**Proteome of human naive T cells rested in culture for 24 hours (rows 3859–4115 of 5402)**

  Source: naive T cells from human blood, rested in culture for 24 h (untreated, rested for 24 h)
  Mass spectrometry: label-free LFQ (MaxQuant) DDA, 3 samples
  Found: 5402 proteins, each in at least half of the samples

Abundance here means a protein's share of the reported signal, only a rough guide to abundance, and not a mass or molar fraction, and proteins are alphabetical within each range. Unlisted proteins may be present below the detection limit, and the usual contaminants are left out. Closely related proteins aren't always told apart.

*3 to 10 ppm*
{"gene": "AAMDC", "name": "Mth938 domain-containing protein"}
{"gene": "ACD", "name": "Adrenocortical dysplasia protein homolog"}
{"gene": "ACSL5", "name": "Long-chain-fatty-acid--CoA ligase 5"}
{"gene": "ADA2", "name": "Adenosine deaminase 2"}
{"gene": "ADCK5", "name": "Uncharacterized aarF domain-containing protein kinase 5"}
{"gene": "ADD2", "name": "Beta-adducin"}
{"gene": "AFF4", "name": "AF4/FMR2 family member 4"}
{"gene": "AKNA", "name": "Microtubule organization protein AKNA"}
{"gene": "ANAPC4", "name": "Anaphase-promoting complex subunit 4"}
{"gene": "ANAPC5", "name": "Anaphase-promoting complex subunit 5"}
{"gene": "ANAPC7", "name": "Anaphase-promoting complex subunit 7"}
{"gene": "ANKMY2", "name": "Ankyrin repeat and MYND domain-containing protein 2"}
{"gene": "APTX", "name": "Aprataxin"}
{"gene": "ASF1A", "name": "Histone chaperone ASF1A"}
{"gene": "ATG12", "name": "Ubiquitin-like protein ATG12"}
{"gene": "ATG16L1", "name": "Autophagy-related protein 16-1"}
{"gene": "ATG4B", "name": "Cysteine protease ATG4B"}
{"gene": "ATG7", "name": "Ubiquitin-like modifier-activating enzyme ATG7"}
{"gene": "AVL9", "name": "Late secretory pathway protein AVL9 homolog"}
{"gene": "BANP", "name": "Protein BANP"}
{"gene": "BCS1L", "name": "Mitochondrial chaperone BCS1"}
{"gene": "BNIP1", "name": "Vesicle transport protein SEC20"}
{"gene": "C2orf49", "name": "Ashwin"}
{"gene": "CASK", "name": "Peripheral plasma membrane protein CASK"}
{"gene": "CBLB", "name": "E3 ubiquitin-protein ligase CBL-B"}
{"gene": "CBLL1", "name": "E3 ubiquitin-protein ligase Hakai"}
{"gene": "CCDC6", "name": "Coiled-coil domain-containing protein 6"}
{"gene": "CCNL1", "name": "Cyclin-L1"}
{"gene": "CCNT1", "name": "Cyclin-T1"}
{"gene": "CD74", "name": "HLA class II histocompatibility antigen gamma chain"}
{"gene": "CDK11A", "name": "Cyclin-dependent kinase 11A"}
{"gene": "CDK5", "name": "Cyclin-dependent kinase 5"}
{"gene": "CEP350", "name": "Centrosome-associated protein 350"}
{"gene": "CEP43", "name": "Centrosomal protein 43"}
{"gene": "CETN2", "name": "Centrin-2"}
{"gene": "CHCHD4", "name": "Mitochondrial intermembrane space import and assembly protein 40"}
{"gene": "CHMP3", "name": "Charged multivesicular body protein 3"}
{"gene": "CHURC1-FNTB", "name": "Protein farnesyltransferase subunit beta"}
{"gene": "CLK1", "name": "Dual specificity protein kinase CLK1"}
{"gene": "CLPB", "name": "Mitochondrial disaggregase"}
{"gene": "COG7", "name": "Conserved oligomeric Golgi complex subunit 7"}
{"gene": "COMMD3", "name": "COMM domain-containing protein 3"}
{"gene": "COQ3", "name": "Ubiquinone biosynthesis O-methyltransferase, mitochondrial"}
{"gene": "CREBRF", "name": "CREB3 regulatory factor"}
{"gene": "CRIPT", "name": "Cysteine-rich PDZ-binding protein"}
{"gene": "CTSZ", "name": "Cathepsin Z"}
{"gene": "CUSTOS", "name": "Protein CUSTOS"}
{"gene": "CWF19L2", "name": "CWF19-like protein 2"}
{"gene": "DCTD", "name": "Deoxycytidylate deaminase"}
{"gene": "DHX37", "name": "Probable ATP-dependent RNA helicase DHX37"}
{"gene": "DIS3L2", "name": "DIS3-like exonuclease 2"}
{"gene": "DPH5", "name": "Diphthine methyl ester synthase"}
{"gene": "DPM3", "name": "Dolichol-phosphate mannosyltransferase subunit 3"}
{"gene": "DPY19L1", "name": "Protein C-mannosyl-transferase DPY19L1"}
{"gene": "DPYSL4", "name": "Dihydropyrimidinase-related protein 4"}
{"gene": "DSN1", "name": "Kinetochore-associated protein DSN1 homolog"}
{"gene": "DTD1", "name": "D-aminoacyl-tRNA deacylase 1"}
{"gene": "DUS1L", "name": "tRNA-dihydrouridine(16/17) synthase [NAD(P)(+)]-like"}
{"gene": "DUS3L", "name": "tRNA-dihydrouridine(47) synthase [NAD(P)(+)]-like"}
{"gene": "DUSP12", "name": "Dual specificity protein phosphatase 12"}
{"gene": "DUSP23", "name": "Dual specificity protein phosphatase 23"}
{"gene": "EFHD1", "name": "EF-hand domain-containing protein D1"}
{"gene": "EHMT1", "name": "Histone-lysine N-methyltransferase EHMT1"}
{"gene": "EIF4EBP3", "name": "Eukaryotic translation initiation factor 4E-binding protein 3"}
{"gene": "ELOVL1", "name": "Very long chain fatty acid elongase 1"}
{"gene": "ELP5", "name": "Elongator complex protein 5"}
{"gene": "EPB41L2", "name": "Band 4.1-like protein 2"}
{"gene": "EPM2AIP1", "name": "EPM2A-interacting protein 1"}
{"gene": "EPN1", "name": "Epsin-1"}
{"gene": "ERI1", "name": "3'-5' exoribonuclease 1"}
{"gene": "ERLIN2", "name": "Erlin-2"}
{"gene": "EVI2B", "name": "Protein EVI2B"}
{"gene": "EXOC6B", "name": "Exocyst complex component 6B"}
{"gene": "FAM32A", "name": "Protein FAM32A"}
{"gene": "FAM76B", "name": "Protein FAM76B"}
{"gene": "FDFT1", "name": "Squalene synthase"}
{"gene": "FN3K", "name": "Fructosamine-3-kinase"}
{"gene": "FPGT", "name": "Fucose-1-phosphate guanylyltransferase"}
{"gene": "GADD45GIP1", "name": "Large ribosomal subunit protein mL64"}
{"gene": "GCFC2", "name": "Intron Large complex component GCFC2"}
{"gene": "GDPGP1", "name": "GDP-D-glucose phosphorylase 1"}
{"gene": "GET4", "name": "Golgi to ER traffic protein 4 homolog"}
{"gene": "GFM2", "name": "Ribosome-releasing factor 2, mitochondrial"}
{"gene": "GGACT", "name": "Gamma-glutamylaminecyclotransferase"}
{"gene": "GNB1L", "name": "Guanine nucleotide-binding protein subunit beta-like protein 1"}
{"gene": "GNG10", "name": "Guanine nucleotide-binding protein G(I)/G(S)/G(O) subunit gamma-10"}
{"gene": "GOSR2", "name": "Golgi SNAP receptor complex member 2"}
{"gene": "GRSF1", "name": "G-rich sequence factor 1"}
{"gene": "GSK3B", "name": "Glycogen synthase kinase-3 beta"}
{"gene": "GTF2A2", "name": "Transcription initiation factor IIA subunit 2"}
{"gene": "GTF2E1", "name": "General transcription factor IIE subunit 1"}
{"gene": "GTF2H1", "name": "General transcription factor IIH subunit 1"}
{"gene": "GTF3C3", "name": "General transcription factor 3C polypeptide 3"}
{"gene": "GTPBP10", "name": "GTP-binding protein 10"}
{"gene": "GTPBP3", "name": "5-taurinomethyluridine-[tRNA] synthase subunit GTPB3, mitochondrial"}
{"gene": "GTPBP6", "name": "Putative GTP-binding protein 6"}
{"gene": "H2BC13", "name": "Histone H2B type 1-L"}
{"gene": "H3BN98", "name": "40S ribosomal protein S15a"}
{"gene": "HABP2", "name": "Factor VII-activating protease"}
{"gene": "HABP4", "name": "Intracellular hyaluronan-binding protein 4"}
{"gene": "HAUS6", "name": "HAUS augmin-like complex subunit 6"}
{"gene": "HECTD4", "name": "Probable E3 ubiquitin-protein ligase HECTD4"}
{"gene": "HIGD1A", "name": "HIG1 domain family member 1A, mitochondrial"}
{"gene": "HIRA", "name": "Protein HIRA"}
{"gene": "HSF1", "name": "Heat shock factor protein 1"}
{"gene": "IGHV3-72", "name": "Immunoglobulin heavy variable 3-72"}
{"gene": "IGHV3-74", "name": "Immunoglobulin heavy variable 3-74"}
{"gene": "IKBKE", "name": "Inhibitor of nuclear factor kappa-B kinase subunit epsilon"}
{"gene": "ING5", "name": "Inhibitor of growth protein 5"}
{"gene": "INTS12", "name": "Integrator complex subunit 12"}
{"gene": "IVNS1ABP", "name": "Influenza virus NS1A-binding protein"}
{"gene": "KCNAB2", "name": ""}
{"gene": "KDM4B", "name": "Lysine-specific demethylase 4B"}
{"gene": "KDM8", "name": "Bifunctional peptidase and arginyl-hydroxylase JMJD5"}
{"gene": "KLF13", "name": "Krueppel-like factor 13"}
{"gene": "KLF3", "name": "Krueppel-like factor 3"}
{"gene": "LARP4B", "name": "La-related protein 4B"}
{"gene": "LGALSL", "name": "Galectin-related protein"}
{"gene": "LPCAT1", "name": "Lysophosphatidylcholine acyltransferase 1"}
{"gene": "LRRC8C", "name": "Volume-regulated anion channel subunit LRRC8C"}
{"gene": "LSM12", "name": "Protein LSM12"}
{"gene": "LSM14B", "name": "Protein LSM14 homolog B"}
{"gene": "LUM", "name": "Lumican"}
{"gene": "MADD", "name": "MAP kinase-activating death domain protein"}
{"gene": "MAIP1", "name": "m-AAA protease-interacting protein 1, mitochondrial"}
{"gene": "MAP3K3", "name": "Mitogen-activated protein kinase kinase kinase 3"}
{"gene": "MAP4K4", "name": "non-specific serine/threonine protein kinase"}
{"gene": "MAPKAPK3", "name": "MAP kinase-activated protein kinase 3"}
{"gene": "MBD3", "name": "Methyl-CpG-binding domain protein 3"}
{"gene": "MCFD2", "name": "Multiple coagulation factor deficiency protein 2"}
{"gene": "MDM1", "name": "Nuclear protein MDM1"}
{"gene": "MED16", "name": "Mediator of RNA polymerase II transcription subunit 16"}
{"gene": "MED24", "name": "Mediator of RNA polymerase II transcription subunit 24"}
{"gene": "MIA3", "name": "Transport and Golgi organization protein 1 homolog"}
{"gene": "MINK1", "name": "Misshapen-like kinase 1"}
{"gene": "MIS12", "name": "Protein MIS12 homolog"}
{"gene": "MKRN2", "name": "E3 ubiquitin-protein ligase makorin-2"}
{"gene": "MLLT6", "name": "Protein AF-17"}
{"gene": "MOCS2", "name": "Molybdopterin synthase sulfur carrier subunit"}
{"gene": "MRPL10", "name": "Large ribosomal subunit protein uL10m"}
{"gene": "MRPL2", "name": "Large ribosomal subunit protein uL2m"}
{"gene": "MRPL32", "name": "Large ribosomal subunit protein bL32m"}
{"gene": "MRPL41", "name": "Large ribosomal subunit protein mL41"}
{"gene": "MRPL57", "name": "Large ribosomal subunit protein mL63"}
{"gene": "MRPS16", "name": "Small ribosomal subunit protein bS16m"}
{"gene": "MRPS18A", "name": "Large ribosomal subunit protein mL66"}
{"gene": "MRPS31", "name": "Small ribosomal subunit protein mS31"}
{"gene": "MTR", "name": "Methionine synthase"}
{"gene": "MVB12A", "name": "Multivesicular body subunit 12A"}
{"gene": "MZT2B/MZT2A", "name": "Mitotic-spindle organizing protein 2B"}
{"gene": "NACC1", "name": "Nucleus accumbens-associated protein 1"}
{"gene": "NCBP3", "name": "Nuclear cap-binding protein subunit 3"}
{"gene": "NCDN", "name": "Neurochondrin"}
{"gene": "NDUFAF3", "name": "NADH dehydrogenase [ubiquinone] 1 alpha subcomplex assembly factor 3"}
{"gene": "NFYA", "name": "Nuclear transcription factor Y subunit alpha"}
{"gene": "NIN", "name": "Ninein"}
{"gene": "NPTN", "name": "Neuroplastin"}
{"gene": "NQO2", "name": "Ribosyldihydronicotinamide dehydrogenase [quinone]"}
{"gene": "NRM", "name": "Nurim"}
{"gene": "NUDT1", "name": "Oxidized purine nucleoside triphosphate hydrolase"}
{"gene": "OFD1", "name": "Centriole and centriolar satellite protein OFD1"}
{"gene": "OPA3", "name": "Optic atrophy 3 protein"}
{"gene": "ORC2", "name": "Origin recognition complex subunit 2"}
{"gene": "P2RY8", "name": "S-geranylgeranyl-glutathione receptor P2RY8"}
{"gene": "PARS2", "name": "Probable proline--tRNA ligase, mitochondrial"}
{"gene": "PEX14", "name": "Peroxisomal membrane protein PEX14"}
{"gene": "PEX3", "name": "Peroxisomal biogenesis factor 3"}
{"gene": "PHF20L1", "name": "PHD finger protein 20-like protein 1"}
{"gene": "PHKB", "name": "Phosphorylase b kinase regulatory subunit beta"}
{"gene": "PIGT", "name": "GPI-anchor transamidase component PIGT"}
{"gene": "PIP5K1C", "name": "Phosphatidylinositol 4-phosphate 5-kinase type-1 gamma"}
{"gene": "PLTP", "name": "Phospholipid transfer protein"}
{"gene": "PNPLA6", "name": "Patatin-like phospholipase domain-containing protein 6"}
{"gene": "POC1B", "name": "POC1 centriolar protein homolog B"}
{"gene": "POGLUT3", "name": "Protein O-glucosyltransferase 3"}
{"gene": "POLR1B", "name": "DNA-directed RNA polymerase I subunit RPA2"}
{"gene": "POLR1F", "name": "DNA-directed RNA polymerase I subunit RPA43"}
{"gene": "POLR1G", "name": "DNA-directed RNA polymerase I subunit RPA34"}
{"gene": "POLR2M", "name": "DNA-directed RNA polymerase II subunit GRINL1A"}
{"gene": "POLR3D", "name": "DNA-directed RNA polymerase III subunit RPC4"}
{"gene": "PON3", "name": "Serum paraoxonase/lactonase 3"}
{"gene": "PPP1R14B", "name": "Protein phosphatase 1 regulatory subunit 14B"}
{"gene": "PPP2R1B", "name": "Serine/threonine-protein phosphatase 2A 65 kDa regulatory subunit A beta isoform"}
{"gene": "PRG4", "name": "Proteoglycan 4"}
{"gene": "PRKAG2", "name": "5'-AMP-activated protein kinase subunit gamma-2"}
{"gene": "PTGR2", "name": "Prostaglandin reductase 2"}
{"gene": "PTPN18", "name": "Tyrosine-protein phosphatase non-receptor type 18"}
{"gene": "PTPRJ", "name": "Receptor-type tyrosine-protein phosphatase eta"}
{"gene": "PYGO2", "name": "Pygopus homolog 2"}
{"gene": "RAB43", "name": "Ras-related protein Rab-43"}
{"gene": "RABEPK", "name": "Rab9 effector protein with kelch motifs"}
{"gene": "RABGGTB", "name": "Geranylgeranyl transferase type-2 subunit beta"}
{"gene": "RACGAP1", "name": "Rac GTPase-activating protein 1"}
{"gene": "RANBP9", "name": "Ran-binding protein 9"}
{"gene": "RASGRP1", "name": "RAS guanyl-releasing protein 1"}
{"gene": "RBM15B", "name": "Putative RNA-binding protein 15B"}
{"gene": "RBMS1", "name": "RNA-binding motif, single-stranded-interacting protein 1"}
{"gene": "RCN1", "name": "Reticulocalbin-1"}
{"gene": "RESF1", "name": "Retroelement silencing factor 1"}
{"gene": "RGCC", "name": "Regulator of cell cycle RGCC"}
{"gene": "RNF214", "name": "RING finger protein 214"}
{"gene": "RPRD1A", "name": "Regulation of nuclear pre-mRNA domain-containing protein 1A"}
{"gene": "RPS19BP1", "name": "Active regulator of SIRT1"}
{"gene": "RSRC1", "name": "Serine/Arginine-related protein 53"}
{"gene": "RYBP", "name": "RING1 and YY1-binding protein"}
{"gene": "SAMD1", "name": "Sterile alpha motif domain-containing protein 1"}
{"gene": "SARAF", "name": "Store-operated calcium entry-associated regulatory factor"}
{"gene": "SCAMP1", "name": "Secretory carrier-associated membrane protein 1"}
{"gene": "SCFD2", "name": "Sec1 family domain-containing protein 2"}
{"gene": "SCML4", "name": "Sex comb on midleg-like protein 4"}
{"gene": "SEC24D", "name": "Protein transport protein Sec24D"}
{"gene": "SERF2", "name": "Small EDRK-rich factor 2"}
{"gene": "SMARCAD1", "name": "SWI/SNF-related matrix-associated actin-dependent regulator of chromatin subfamily A containing DEAD/H box 1"}
{"gene": "SMC6", "name": "Structural maintenance of chromosomes protein 6"}
{"gene": "SMG1", "name": "Serine/threonine-protein kinase SMG1"}
{"gene": "SMIM20", "name": "Small integral membrane protein 20"}
{"gene": "SNRK", "name": "SNF-related serine/threonine-protein kinase"}
{"gene": "SPOCK2", "name": "Testican-2"}
{"gene": "SPRYD3", "name": "SPRY domain-containing protein 3"}
{"gene": "SPRYD4", "name": "SPRY domain-containing protein 4"}
{"gene": "STAU1", "name": "Double-stranded RNA-binding protein Staufen homolog 1"}
{"gene": "STEEP1", "name": "STING ER exit protein"}
{"gene": "SURF1", "name": "Surfeit locus protein 1"}
{"gene": "TAF1", "name": "Transcription initiation factor TFIID subunit 1"}
{"gene": "TBC1D2B", "name": "TBC1 domain family member 2B"}
{"gene": "TBCC", "name": "Tubulin-specific chaperone C"}
{"gene": "TBL2", "name": "Transducin beta-like protein 2"}
{"gene": "TDRKH", "name": "Tudor and KH domain-containing protein"}
{"gene": "THAP12", "name": "52 kDa repressor of the inhibitor of the protein kinase"}
{"gene": "TIMM10B", "name": "Mitochondrial import inner membrane translocase subunit Tim10 B"}
{"gene": "TMCO1", "name": "Calcium load-activated calcium channel"}
{"gene": "TMEM126A", "name": "Transmembrane protein 126A"}
{"gene": "TMEM201", "name": "Transmembrane protein 201"}
{"gene": "TOMM34", "name": "Mitochondrial import receptor subunit TOM34"}
{"gene": "TRAF2", "name": "TNF receptor-associated factor 2"}
{"gene": "TRAFD1", "name": "TRAF-type zinc finger domain-containing protein 1"}
{"gene": "TRAPPC11", "name": "Trafficking protein particle complex subunit 11"}
{"gene": "TRNAU1AP", "name": "tRNA selenocysteine 1-associated protein 1"}
{"gene": "TSC2", "name": "Tuberin"}
{"gene": "TUBB2B", "name": "Tubulin beta-2B chain"}
{"gene": "UBE2A", "name": "Ubiquitin-conjugating enzyme E2 A"}
{"gene": "UBL7", "name": "Ubiquitin-like protein 7"}
{"gene": "URI1", "name": "Unconventional prefoldin RPB5 interactor 1"}
{"gene": "USE1", "name": "Vesicle transport protein USE1"}
{"gene": "USF2", "name": "Upstream stimulatory factor 2"}
{"gene": "USP16", "name": "Ubiquitin carboxyl-terminal hydrolase 16"}
{"gene": "WRAP53", "name": "Telomerase Cajal body protein 1"}
{"gene": "XPA", "name": "DNA repair protein complementing XP-A cells"}
{"gene": "ZBTB14", "name": "Zinc finger and BTB domain-containing protein 14"}
{"gene": "ZC3H7A", "name": "Zinc finger CCCH domain-containing protein 7A"}
{"gene": "ZHX2", "name": "Zinc fingers and homeoboxes protein 2"}
{"gene": "ZMYM2", "name": "Zinc finger MYM-type protein 2"}
{"gene": "ZNF101", "name": "Zinc finger protein 101"}
{"gene": "ZNF324/ZNF324B", "name": "Zinc finger protein 324A"}
{"gene": "ZNF326", "name": "DBIRD complex subunit ZNF326"}
{"gene": "ZNF346", "name": "Zinc finger protein 346"}
{"gene": "ZNF574", "name": "Zinc finger protein 574"}